## Mus musculus Cdt1 – DNA replication factor Cdt1

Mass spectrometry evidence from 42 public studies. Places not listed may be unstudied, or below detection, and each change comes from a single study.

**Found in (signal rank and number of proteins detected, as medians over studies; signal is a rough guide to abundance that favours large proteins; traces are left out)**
- MII oocytes: #1200 of 5200 (2 studies, 1100 to 1200)
- IMG microglial cells: #1600 of 8100 (1 study)
- naive CD4+ T cells: #2200 of 4500 (1 study)
- B cells: #2700 of 6000 (1 study)
- activated CD4+ T cells: #2500 of 4600 (2 studies, 1900 to 3100)
- activated B cells: #3200 of 7800 (2 studies, 2900 to 3600)
- spleen B cells: #2900 of 5900 (2 studies, 2500 to 3400)
- late 1-cell embryo: #2800 of 5200 (2 studies, 2200 to 3400)
- CD4+ T cells: #3600 of 7200 (2 studies, 3000 to 4300)
- immortalized bone marrow-derived macrophages: #3400 of 5600 (2 studies, 2500 to 4400)
- J774A.1 cells: #3600 of 5900 (1 study)
- ML-1 cells: #3900 of 7000 (1 study)
- hepatoma cells: #4500 of 8600 (1 study)
- embryonic stem cells: #3900 of 6400 (3 studies, 2900 to 5600)
- MEF cells: #3500 of 5100 (1 study)
- pluripotent stem cells: #4200 of 7000 (1 study)
- E0771 cells: #4100 of 6000 (1 study)
- embryonic fibroblasts: #4900 of 7700 (2 studies)
- anterior presomitic mesoderm: #5100 of 7800 (1 study)
- blood progenitor cells: #5400 of 8300 (1 study)
- Hepa 1-6 cells: #5200 of 7800 (1 study)

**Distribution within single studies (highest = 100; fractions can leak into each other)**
- MII oocytes 100, blastocyst 40, late 1-cell embryo 36, morula 31, down to 4-cell embryo 23
- fractions of neural stem cells: nucleus 100, whole 55, cytosol 38

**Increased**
- Eif4a1 knockout vs wild type [splenic B cells from Cd23-cre mice activated for 24 h on CD40L-expressing feeder cells with IL-4]: 1.8× (n=3)
- DSS colitis day 10 vs healthy [decellularized extracellular matrix of colon from mice]: 2.3× (n=5)
- MG132 (9 h) vs untreated (9 h) [cultured early preimplantation embryos of mice]: 3.5× (n=2)
- 0.3 µM remdesivir plus 6 µM ivermectin vs infected DMSO control [mouse H2.35 liver epithelial cells]: 11× (n=3)
- 10 µM remdesivir vs infected DMSO control [mouse H2.35 liver epithelial cells]: 7.3× (n=3)
- remdesivir plus ivermectin vs 0.3 µM remdesivir alone, both infected [mouse H2.35 liver epithelial cells]: 3.8× (n=3)
- CpG vs mock [MutuDC dendritic cell line from mouse]: 2.4× (n=3)
- bafilomycin A1 vs mock [MutuDC dendritic cell line from mouse]: 1.9× (n=3)
- valinomycin vs vehicle [mouse NIH-3T3 fibroblasts]: quantified only in Valinomycin (n=3)
- Psmb7 knockout vs ROSA control knockout, untreated [RAW264.7-Dox-Cas9 mouse macrophage cells with Cas9 induced by doxycycline]: 1.6× (n=3)
- Psmb7 knockout vs ROSA control knockout, both stimulated with LPS [RAW264.7-Dox-Cas9 mouse macrophage cells with Cas9 induced by doxycycline]: 1.6× (n=3)
- round spermatids vs late diplotene spermatocytes [sorted male germ cells from mouse testis]: 1.5× (n=3)

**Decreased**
- TLR9 ligand added vs none, in Rock1 knockout B cells stimulated with anti-IgM and anti-CD40 [splenic CD23+ B cells from mice, purified and stimulated in vitro]: 1.3× (n=4)
- anti-CD40 (40 h) vs naive [B cells purified from lymph nodes of adult C57BL/6 mice]: 2.3× (n=3)
- anti-CD40 + IL-4 (40 h) vs naive [B cells purified from lymph nodes of adult C57BL/6 mice]: 6.8× (n=3)
- anti-IgM (40 h) vs naive [B cells purified from lymph nodes of adult C57BL/6 mice]: 18× (n=3)
- anti-IgM + anti-CD40 (40 h) vs naive [B cells purified from lymph nodes of adult C57BL/6 mice]: 45× (n=3); this study has 2 more such comparisons
- 24 h starvation vs untreated [cultured Kras-driven mouse cancer cells (PMXS vector control line)]: 1.7× (n=3)
- late G1 (high phospho-Rb) vs G0/early G1 (low phospho-Rb) [activated OT-1 CD8 T cells expanded in culture from mouse lymph nodes, fixed and sorted by cell cycle phase]: 1.7× (n=3)
- G2 and M phase vs late G1 phase [activated OT-1 CD8 T cells expanded in culture from mouse lymph nodes, fixed and sorted by cell cycle phase]: 1.7× (n=3)
- CD3/CD28 stimulation for 48 h vs not stimulated, Foxk1 knockout [CD8+ T cells from wild-type mice]: 3.6× (n=4)
- untreated culture for 12 h vs 0 h [cultured early preimplantation embryos of mice]: 4.5× (n=2)
- 2 mM glyoxal (8 h) vs untreated [SV40-immortalized mouse embryonic fibroblasts]: 2.2× (n=5)
- 200 nM halofuginone (5 h) vs untreated, in eIF2α A/A cells [mouse embryonic fibroblasts with non-phosphorylatable eIF2α (S51A, A/A)]: 1.8× (n=2)
- 48 h of epiblast-like cell induction vs untreated [mouse embryonic stem cells (E14TG2a) differentiated towards epiblast-like cells]: 1.9× (n=4)
- 72 h of epiblast-like cell induction vs untreated [mouse embryonic stem cells (E14TG2a) differentiated towards epiblast-like cells]: 1.9× (n=4)
- epiblast-like cells (48 h differentiation) vs naive embryonic stem cells, both wild type [epiblast-like cells differentiated for 48 h from mouse J1 embryonic stem cells vs naive mouse J1 embryonic stem cells cultured in 2i/LIF]: 4× (n=3)
- MHV-A59 infection vs uninfected, both with DMSO vehicle [mouse H2.35 liver epithelial cells]: 11× (n=3)
- late 1-cell embryo vs MII oocyte [mouse oocytes and preimplantation embryos]: 2.5× (n=3)
- low arginine vs normal arginine medium, both with DMSO [mouse MBEC4 brain microvascular endothelial cells]: 1.9× (n=3)
- low arginine vs normal arginine medium, both with GCN2iB [mouse MBEC4 brain microvascular endothelial cells]: 1.6× (n=3)
- GCN2iB vs DMSO, in normal arginine medium [mouse MBEC4 brain microvascular endothelial cells]: 1.6× (n=3)
- G2 and M phase vs G1 phase [mouse NIH3T3 fibroblasts, fixed and sorted by cell cycle phase]: 1.9× (n=4)
- IFN-γ activation vs resting [phagosomes isolated from RAW264.7 mouse macrophages]: 2× (n=3)
- early diplotene vs late pachytene spermatocytes [sorted male germ cells from mouse testis]: quantified only in Late pachytene (n=3)
- IL-1β and IL-23 (psoriatic) vs IL-7 alone (homeostatic) [in vitro-expanded IL-17-producing γδ T cells from mouse lymph nodes]: 2.1× (n=12)

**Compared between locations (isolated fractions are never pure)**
- nucleus vs whole cell input [mouse neural stem cells]: 1.7× higher (n=4)
- nucleus vs cytosol [mouse neural stem cells]: 2.5× higher (n=4)

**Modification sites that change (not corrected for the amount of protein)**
- T165 phosphorylation (Q8R4E9): ruxolitinib and EPO vs EPO alone, wild-type JAK2 [mouse Ba/F3 pro-B cells expressing JAK2]: quantified only in WT EPO (n=4)
- T165 phosphorylation (Q8R4E9): 72 h of epiblast-like cell induction vs untreated [mouse embryonic stem cells (E14TG2a) differentiated towards epiblast-like cells]: 2.1× lower (n=4)
- T28 and/or S30 phosphorylation (Q8R4E9): 72 h of epiblast-like cell induction vs untreated [mouse embryonic stem cells (E14TG2a) differentiated towards epiblast-like cells]: 2.6× lower (n=4)